# Proteome changes in human neural stem cells after 14 days of neuronal differentiation (1 to 227 of 2278)

Human neural stem cells were differentiated for 14 days in N2B27 medium containing BDNF and laminin, with PBS added as a vehicle control. They were compared with undifferentiated cells from the same passages. Both sets were analysed as whole-cell lysates by label-free data-independent mass spectrometry.

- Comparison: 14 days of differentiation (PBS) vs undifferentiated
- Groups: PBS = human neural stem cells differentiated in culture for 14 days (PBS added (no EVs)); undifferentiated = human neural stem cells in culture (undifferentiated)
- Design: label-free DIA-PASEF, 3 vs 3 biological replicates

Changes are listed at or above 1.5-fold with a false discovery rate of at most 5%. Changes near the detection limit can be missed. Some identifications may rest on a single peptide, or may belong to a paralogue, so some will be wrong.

Of 6798 proteins tested, 1251 were higher and 1027 lower in “PBS” than in “undifferentiated”.

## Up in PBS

| Symbol | Accession | Name | Factor | q |
| --- | --- | --- | --- | --- |
| MAPT | P10636 | Microtubule-associated protein tau | 35× | 8e-09 |
| INA | Q16352 | Alpha-internexin | 22× | 1e-07 |
| NCAM1 | P13591 | Neural cell adhesion molecule 1 | 19× | 8e-09 |
| CNTN1 | Q12860 | Contactin-1 | 17× | 3e-08 |
| ATP1A3 | P13637 | Sodium/potassium-transporting ATPase subunit alpha-3 | 17× | 8e-09 |
| PRPH | P41219 | Peripherin | 17× | 8e-08 |
| SYNGR3 | O43761 | Synaptogyrin-3 | 14× | 3e-06 |
| GPM6A | P51674 | Neuronal membrane glycoprotein M6-a | 14× | 4e-06 |
| STX1B | P61266 | Syntaxin-1B | 13× | 7e-07 |
| DCX | O43602 | Neuronal migration protein doublecortin | 13× | 2e-07 |
| SNAP25 | P60880 | Synaptosomal-associated protein 25 | 12× | 1e-08 |
| RAB3A | P20336 | Ras-related protein Rab-3A | 12× | 3e-08 |
| SYN1 | P17600 | Synapsin-1 | 11× | 0.002 |
| GPC2 | Q8N158 | Glypican-2 | 11× | 7e-07 |
| SNCG | O76070 | Gamma-synuclein | 9.3× | 3e-08 |
| NAPB | Q9H115 | Beta-soluble NSF attachment protein | 9.3× | 3e-08 |
| RAB3C | Q96E17 | Ras-related protein Rab-3C | 9.1× | 3e-08 |
| SDC1 | P18827 | Syndecan-1 | 9× | 2e-06 |
| PAK3 | O75914 | Serine/threonine-protein kinase PAK 3 | 8.9× | 8e-08 |
| SCAMP5 | Q8TAC9 | Secretory carrier-associated membrane protein 5 | 8.4× | 4e-06 |
| NEGR1 | Q7Z3B1 | Neuronal growth regulator 1 | 8.2× | 3e-06 |
| SYP | P08247 | Synaptophysin | 8× | 3e-06 |
| BASP1 | P80723 | Brain acid soluble protein 1 | 8× | 1e-07 |
| REM2 | Q8IYK8 | GTP-binding protein REM 2 | 7.8× | 4e-07 |
| ATCAY | Q86WG3 | Caytaxin | 7.8× | 2e-05 |
| GNAZ | P19086 | Guanine nucleotide-binding protein G(z) subunit alpha | 7.6× | 3e-07 |
| STXBP1 | P61764 | Syntaxin-binding protein 1 | 7.6× | 3e-08 |
| GNAI1 | P63096 | Guanine nucleotide-binding protein G(i) subunit alpha-1 | 7.4× | 9e-08 |
| NFASC | O94856 | Neurofascin | 7.3× | 9e-06 |
| ATP1B1 | P05026 | Sodium/potassium-transporting ATPase subunit beta-1 | 7.1× | 8e-08 |
| GPRIN1 | Q7Z2K8 | G protein-regulated inducer of neurite outgrowth 1 | 7× | 4e-05 |
| CLDN7 | O95471 | Claudin-7 | 6.9× | 3e-08 |
| MAPRE3 | Q9UPY8 | Microtubule-associated protein RP/EB family member 3 | 6.8× | 2e-07 |
| PALM | O75781 | Paralemmin-1 | 6.8× | 4e-07 |
| CADM3 | Q8N126 | Cell adhesion molecule 3 | 6.8× | 0.0001 |
| GNG3 | P63215 | Guanine nucleotide-binding protein G(I)/G(S)/G(O) subunit gamma-3 | 6.7× | 1e-05 |
| KIF21B | O75037 | Kinesin-like protein KIF21B | 6.7× | 3e-07 |
| GDAP1L1 | Q96MZ0 | Ganglioside-induced differentiation-associated protein 1-like 1 | 6.7× | 1e-05 |
| CTNNA2 | P26232 | Catenin alpha-2 | 6.7× | 9e-07 |
| KHDRBS2 | Q5VWX1 | KH domain-containing, RNA-binding, signal transduction-associated protein 2 | 6.7× | 8e-08 |
| LAMP5 | Q9UJQ1 | Lysosome-associated membrane glycoprotein 5 | 6.6× | 1e-07 |
| CD200 | P41217 | OX-2 membrane glycoprotein | 6.6× | 2e-06 |
| NTM | Q9P121 | Neurotrimin | 6.5× | 0.0008 |
| EDIL3 | O43854 | EGF-like repeat and discoidin I-like domain-containing protein 3 | 6.5× | 7e-05 |
| P2RX3 | P56373 | P2X purinoceptor 3 | 6.5× | 5e-08 |
| SRCIN1 | Q9C0H9 | SRC kinase signaling inhibitor 1 | 6.4× | 0.0009 |
| GNAO1 | P09471 | Guanine nucleotide-binding protein G(o) subunit alpha | 6.3× | 3e-08 |
| L1CAM | P32004 | Neural cell adhesion molecule L1 | 6.3× | 3e-07 |
| ELAVL4 | P26378 | ELAV-like protein 4 | 6.3× | 4e-06 |
| ISLR2 | Q6UXK2 | Immunoglobulin superfamily containing leucine-rich repeat protein 2 | 6.3× | 0.0001 |
| DCC | P43146 | Netrin receptor DCC | 6.2× | 1e-07 |
| SEPTIN3 | Q9UH03 | Neuronal-specific septin-3 | 6× | 2e-08 |
| RAB6B | Q9NRW1 | Ras-related protein Rab-6B | 5.7× | 3e-07 |
| MAP2 | P11137 | Microtubule-associated protein 2 | 5.7× | 3e-08 |
| TMEM35A | Q53FP2 | Novel acetylcholine receptor chaperone | 5.6× | 8e-08 |
| MT2A/MT1G/MT1X | P02795 | Metallothionein-2 | 5.5× | 9e-05 |
| TMOD2 | Q9NZR1 | Tropomodulin-2 | 5.5× | 1e-06 |

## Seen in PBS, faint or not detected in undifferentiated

| Gene | Accession | Description | Replicates detected |
| --- | --- | --- | --- |
| PCP4 | P48539 | Calmodulin regulator protein PCP4 | 3/3 |
| VSNL1 | P62760 | Visinin-like protein 1 | 3/3 |
| PRRT2 | Q7Z6L0 | Proline-rich transmembrane protein 2 | 3/3 |
| CRTAC1 | Q9NQ79 | Cartilage acidic protein 1 | 3/3 |
| IGLON5 | A6NGN9 | IgLON family member 5 | 3/3 |
| RIMS3 | Q9UJD0 | Regulating synaptic membrane exocytosis protein 3 | 3/3 |
| MAB21L2 | Q9Y586 | Protein mab-21-like 2 | 3/3 |
| DNAJC6 | O75061 | Auxilin | 3/3 |
| CELF4 | Q9BZC1 | CUGBP Elav-like family member 4 | 3/3 |
| SNAP91 | O60641 | Clathrin coat assembly protein AP180 | 3/3 |
| PAK5 | Q9P286 | Serine/threonine-protein kinase PAK 5 | 3/3 |
| NCAM2 | O15394 | Neural cell adhesion molecule 2 | 3/3 |
| SCG3 | Q8WXD2 | Secretogranin-3 | 3/3 |
| CENPVL1/CENPVL3/CENPVL2 | A0A0U1RR11 | Centromere protein V-like protein 1 | 3/3 |
| GFAP | P14136 | Glial fibrillary acidic protein | 3/3 |
| DIRAS1 | O95057 | GTP-binding protein Di-Ras1 | 3/3 |
| MPP3 | Q13368 | MAGUK p55 subfamily member 3 | 3/3 |
| OPCML | Q14982 | Opioid-binding protein/cell adhesion molecule | 3/3 |
| ACTL6B | O94805 | Actin-like protein 6B | 3/3 |
| RELN | P78509 | Reelin | 3/3 |
| SCG2 | P13521 | Secretogranin-2 | 3/3 |
| SMPD3 | Q9NY59 | Sphingomyelin phosphodiesterase 3 | 3/3 |
| PPFIA2 | O75334 | Liprin-alpha-2 | 3/3 |
| PHF21B | Q96EK2 | PHD finger protein 21B | 3/3 |
| VSX2 | P58304 | Visual system homeobox 2 | 3/3 |
| CNTNAP2 | Q9UHC6 | Contactin-associated protein-like 2 | 3/3 |
| XKR4 | Q5GH76 | XK-related protein 4 | 3/3 |
| SLITRK1 | Q96PX8 | SLIT and NTRK-like protein 1 | 3/3 |
| PTPRO | Q16827 | Receptor-type tyrosine-protein phosphatase O | 3/3 |
| SCN3A | Q9NY46 | Sodium channel protein type 3 subunit alpha | 3/3 |
| LMTK3 | Q96Q04 | Serine/threonine-protein kinase LMTK3 | 3/3 |
| SCN3B | Q9NY72 | Sodium channel regulatory subunit beta-3 | 3/3 |
| TSPAN7 | P41732 | Tetraspanin-7 | 3/3 |
| MT-CYB | P00156 | Cytochrome b | 3/3 |
| SYT7 | O43581 | Synaptotagmin-7 | 3/3 |
| PLEKHA6 | Q9Y2H5 | Pleckstrin homology domain-containing family A member 6 | 3/3 |
| DPP10 | Q8N608 | Inactive dipeptidyl peptidase 10 | 3/3 |
| OTP | Q5XKR4 | Homeobox protein orthopedia | 3/3 |
| NKAIN1 | Q4KMZ8 | Sodium/potassium-transporting ATPase subunit beta-1-interacting protein 1 | 3/3 |
| NRXN2 | Q9P2S2 | Neurexin-2 | 3/3 |
| LRRTM2 | O43300 | Leucine-rich repeat transmembrane neuronal protein 2 | 3/3 |
| ADCYAP1R1 | P41586 | Pituitary adenylate cyclase-activating polypeptide type I receptor | 3/3 |
| HTRA1 | Q92743 | Serine protease HTRA1 | 3/3 |
| CHGA | P10645 | Chromogranin-A | 3/3 |
| PAG1 | Q9NWQ8 | Phosphoprotein associated with glycosphingolipid-enriched microdomains 1 | 3/3 |
| DIRAS2 | Q96HU8 | GTP-binding protein Di-Ras2 | 3/3 |
| SGIP1 | Q9BQI5 | SH3-containing GRB2-like protein 3-interacting protein 1 | 3/3 |
| GFRA2 | O00451 | GDNF family receptor alpha-2 | 3/3 |
| STX1A | Q16623 | Syntaxin-1A | 3/3 |
| SYT4 | Q9H2B2 | Synaptotagmin-4 | 3/3 |
| RIMS1 | Q86UR5 | Regulating synaptic membrane exocytosis protein 1 | 3/3 |
| RAB9B | Q9NP90 | Ras-related protein Rab-9B | 3/3 |
| LY6H | O94772 | Lymphocyte antigen 6H | 3/3 |
| FBXO2 | Q9UK22 | F-box only protein 2 | 3/3 |
| SVOP | Q8N4V2 | Synaptic vesicle 2-related protein | 3/3 |
| EBF1 | Q9UH73 | Transcription factor COE1 | 3/3 |
| SLC8A2 | Q9UPR5 | Sodium/calcium exchanger 2 | 3/3 |

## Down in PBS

| Symbol | Protein id | Name | Factor | q |
| --- | --- | --- | --- | --- |
| COL14A1 | Q05707 | Collagen alpha-1(XIV) chain | 11× | 3e-08 |
| S100A10 | P60903 | Protein S100-A10 | 9.3× | 1e-06 |
| S100A11 | P31949 | Protein S100-A11 | 9× | 5e-08 |
| TAGLN | Q01995 | Transgelin | 8.2× | 1e-06 |
| GDF3 | Q9NR23 | Growth/differentiation factor 3 | 7.3× | 7e-08 |
| NQO1 | P15559 | NAD(P)H dehydrogenase [quinone] 1 | 7.2× | 0.003 |
| ANXA1 | P04083 | Annexin A1 | 6.4× | 5e-07 |
| PDLIM7 | Q9NR12 | PDZ and LIM domain protein 7 | 6.4× | 7e-08 |
| UPP1 | Q16831 | Uridine phosphorylase 1 | 6.3× | 4e-06 |
| CCDC86 | Q9H6F5 | Coiled-coil domain-containing protein 86 | 6.3× | 0.002 |
| MTHFD2 | P13995 | Bifunctional methylenetetrahydrofolate dehydrogenase/cyclohydrolase, mitochondrial | 6.1× | 0.0003 |
| LOXL2 | Q9Y4K0 | Lysyl oxidase homolog 2 | 5.9× | 0.0004 |
| CDK6 | Q00534 | Cyclin-dependent kinase 6 | 5.9× | 3e-08 |
| CSRP1 | P21291 | Cysteine and glycine-rich protein 1 | 5.6× | 5e-08 |
| SLC2A3 | P11169 | Solute carrier family 2, facilitated glucose transporter member 3 | 5.5× | 7e-08 |
| TOMM7 | Q9P0U1 | Mitochondrial import receptor subunit TOM7 homolog | 5.5× | 1e-05 |
| SPARC | P09486 | SPARC | 5.2× | 2e-07 |
| S100A9 | P06702 | Protein S100-A9 | 5.1× | 0.02 |
| PNMA2 | Q9UL42 | Paraneoplastic antigen Ma2 | 5.1× | 2e-07 |
| TUBB2A | Q13885 | Tubulin beta-2A chain | 5× | 0.03 |
| LMNA | P02545 | Prelamin-A/C | 4.8× | 1e-06 |
| PI15 | O43692 | Peptidase inhibitor 15 | 4.7× | 0.0002 |
| TAGLN2 | P37802 | Transgelin-2 | 4.4× | 5e-07 |
| SLX9 | Q9NSI2 | Ribosome biogenesis protein SLX9 homolog | 4.2× | 4e-06 |
| FKBP14 | Q9NWM8 | Peptidyl-prolyl cis-trans isomerase FKBP14 | 4.2× | 8e-05 |
| SERPINH1 | P50454 | Serpin H1 | 4.1× | 1e-07 |
| PCLAF | Q15004 | PCNA-associated factor | 4.1× | 0.0001 |
| H2AC21 | Q8IUE6 | Histone H2A type 2-B | 4.1× | 0.02 |
| NHSL2 | Q5HYW2 | NHS-like protein 2 | 4× | 3e-05 |
| PALLD | Q8WX93 | Palladin | 3.9× | 2e-07 |
| PDE1C | Q14123 | Dual specificity calcium/calmodulin-dependent 3',5'-cyclic nucleotide phosphodiesterase 1C | 3.9× | 0.0003 |
| PLS3 | P13797 | Plastin-3 | 3.9× | 1e-07 |
| CCN2 | P29279 | CCN family member 2 | 3.9× | 4e-06 |
| RAB34 | Q9BZG1 | Ras-related protein Rab-34 | 3.9× | 6e-06 |
| ODC1 | P11926 | Ornithine decarboxylase | 3.9× | 3e-05 |
| MRPL34 | Q9BQ48 | Large ribosomal subunit protein bL34m | 3.9× | 0.0007 |
| DDX21 | Q9NR30 | Nucleolar RNA helicase 2 | 3.8× | 5e-08 |
| DOLPP1 | Q86YN1 | Dolichyldiphosphatase 1 | 3.8× | 0.002 |
| DNMBP | Q6XZF7 | Dynamin-binding protein | 3.8× | 7e-06 |
| TOP3A | Q13472 | DNA topoisomerase 3-alpha | 3.8× | 0.0001 |
| FADS2 | O95864 | Acyl-CoA 6-desaturase | 3.7× | 1e-06 |
| ADAMTS12 | P58397 | A disintegrin and metalloproteinase with thrombospondin motifs 12 | 3.7× | 0.0003 |
| CALD1 | Q05682 | Caldesmon | 3.7× | 3e-06 |
| CD44 | P16070 | CD44 antigen | 3.7× | 2e-06 |
| LPP | Q93052 | Lipoma-preferred partner | 3.7× | 2e-06 |
| RPF2 | Q9H7B2 | Ribosome production factor 2 homolog | 3.6× | 0.003 |
| DUSP4 | Q13115 | Dual specificity protein phosphatase 4 | 3.6× | 0.004 |
| COL2A1 | P02458 | Collagen alpha-1(II) chain | 3.6× | 0.0006 |
| ITPRID2 | P28290 | Protein ITPRID2 | 3.6× | 0.02 |
| MAN2A1 | Q16706 | Alpha-mannosidase 2 | 3.5× | 7e-05 |
| RPL31 | P62899 | Large ribosomal subunit protein eL31 | 3.5× | 1e-06 |
| IGFBP2 | P18065 | Insulin-like growth factor-binding protein 2 | 3.5× | 1e-05 |
| FHL2 | Q14192 | Four and a half LIM domains protein 2 | 3.5× | 2e-06 |
| MYH9 | P35579 | Myosin-9 | 3.5× | 1e-07 |
| FABP3 | P05413 | Fatty acid-binding protein, heart | 3.5× | 1e-06 |
| VCL | P18206 | Vinculin | 3.4× | 1e-07 |

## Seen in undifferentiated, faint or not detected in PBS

| Gene | Accession | Protein | Replicates detected |
| --- | --- | --- | --- |
| HSPA6 | P17066 | Heat shock 70 kDa protein 6 | 3/3 |
| SPP1 | P10451 | Osteopontin | 3/3 |
| KRT18 | P05783 | Keratin, type I cytoskeletal 18 | 3/3 |
| SNTB1 | Q13884 | Beta-1-syntrophin | 3/3 |
| UBE2B | P63146 | Ubiquitin-conjugating enzyme E2 B | 3/3 |
| POLR2F | P61218 | DNA-directed RNA polymerases I, II, and III subunit RPABC2 | 3/3 |
| KRT8 | P05787 | Keratin, type II cytoskeletal 8 | 3/3 |
| CPM | P14384 | Carboxypeptidase M | 3/3 |
| PDLIM2 | Q96JY6 | PDZ and LIM domain protein 2 | 3/3 |
| PGGT1B | P53609 | Geranylgeranyl transferase type-1 subunit beta | 3/3 |
| AMD1 | P17707 | S-adenosylmethionine decarboxylase proenzyme | 3/3 |
| MBNL2/MBNL1 | Q5VZF2 | Muscleblind-like protein 2 | 3/3 |
| EIF1 | P41567 | Eukaryotic translation initiation factor 1 | 3/3 |
| STK3 | Q13188 | Serine/threonine-protein kinase 3 | 3/3 |
| UGGT2 | Q9NYU1 | UDP-glucose:glycoprotein glucosyltransferase 2 | 3/3 |
| CLK2 | P49760 | Dual specificity protein kinase CLK2 | 3/3 |
| ETV6 | P41212 | Transcription factor ETV6 | 3/3 |
| DDX10 | Q13206 | Probable ATP-dependent RNA helicase DDX10 | 3/3 |
| RIN1 | Q13671 | Ras and Rab interactor 1 | 3/3 |
| RIGI | O95786 | Antiviral innate immune response receptor RIG-I | 3/3 |
| ID3 | Q02535 | DNA-binding protein inhibitor ID-3 | 3/3 |
| TIMP1 | P01033 | Metalloproteinase inhibitor 1 | 3/3 |
| ZFP36L2 | P47974 | mRNA decay activator protein ZFP36L2 | 3/3 |
| ARAP3 | Q8WWN8 | Arf-GAP with Rho-GAP domain, ANK repeat and PH domain-containing protein 3 | 3/3 |
| DTNBP1 | Q96EV8 | Dysbindin | 3/3 |
| NEK6 | Q9HC98 | Serine/threonine-protein kinase Nek6 | 3/3 |
| GALNT4 | Q8N4A0 | Polypeptide N-acetylgalactosaminyltransferase 4 | 3/3 |
| AZGP1 | P25311 | Zinc-alpha-2-glycoprotein | 3/3 |
| LGALS3 | P17931 | Galectin-3 | 3/3 |
| RAD51 | Q06609 | DNA repair protein RAD51 homolog 1 | 3/3 |
| TRAM2 | Q15035 | Translocating chain-associated membrane protein 2 | 3/3 |
| TRIM59/IFT80 | Q8IWR1 | Tripartite motif-containing protein 59 | 3/3 |
| RFLNB | Q8N5W9 | Refilin-B | 3/3 |
| TGFB1 | P01137 | Transforming growth factor beta-1 proprotein | 3/3 |
| SYNJ2 | O15056 | Synaptojanin-2 | 3/3 |
| APOBEC3B | Q9UH17 | DNA dC->dU-editing enzyme APOBEC-3B | 3/3 |
| CCDC73 | Q6ZRK6 | Coiled-coil domain-containing protein 73 | 3/3 |
| PLTP | P55058 | Phospholipid transfer protein | 3/3 |
| S100A16 | Q96FQ6 | Protein S100-A16 | 3/3 |
| SHC1 | P29353 | SHC-transforming protein 1 | 3/3 |
| SMPDL3A | Q92484 | Cyclic GMP-AMP phosphodiesterase SMPDL3A | 3/3 |
| HMOX1 | P09601 | Heme oxygenase 1 | 3/3 |
| KIF18B | Q86Y91 | Kinesin-like protein KIF18B | 3/3 |
| GULP1 | Q9UBP9 | PTB domain-containing engulfment adapter protein 1 | 3/3 |
| TFPI2 | P48307 | Tissue factor pathway inhibitor 2 | 3/3 |
| POLE2 | P56282 | DNA polymerase epsilon subunit 2 | 3/3 |
| FOSL1 | P15407 | Fos-related antigen 1 | 3/3 |
| GEMIN2 | O14893 | Gem-associated protein 2 | 3/3 |
| KANK1 | Q14678 | KN motif and ankyrin repeat domain-containing protein 1 | 3/3 |
| ABCB11 | O95342 | Bile salt export pump | 3/3 |
| NOM1 | Q5C9Z4 | Nucleolar MIF4G domain-containing protein 1 | 3/3 |
| PRTG | Q2VWP7 | Protogenin | 3/3 |
| TOPBP1 | Q92547 | DNA topoisomerase 2-binding protein 1 | 3/3 |
| ARHGAP29 | Q52LW3 | Rho GTPase-activating protein 29 | 3/3 |
| ECM1 | Q16610 | Extracellular matrix protein 1 | 3/3 |
| FAM111B | Q6SJ93 | Serine protease FAM111B | 3/3 |
| GYG2 | O15488 | Glycogenin-2 | 3/3 |

Proteins of axons and synapses rise strongly, among them tau, alpha-internexin, peripherin, SNAP25, synapsin-1, synaptophysin and doublecortin. Proteins falling or no longer detected include S100A10, S100A11, annexin A1, transgelin, SPARC, collagen XIV and the proliferation-linked CDK6 and PCLAF, consistent with cells leaving the cycle. The comparison also spans a change of medium and substrate, so part of the difference reflects culture conditions as well as the cells' fate.